**Large ribosomal subunit protein uL18c (LOC100778569), Glycine max**

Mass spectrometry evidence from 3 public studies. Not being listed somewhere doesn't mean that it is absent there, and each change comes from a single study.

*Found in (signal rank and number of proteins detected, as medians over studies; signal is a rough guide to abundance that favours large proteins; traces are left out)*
leaf: no. 980 of 7200 (1 study)
alternative protein food: no. 2500 of 4300 (1 study)
seed: no. 2300 of 3500 (1 study)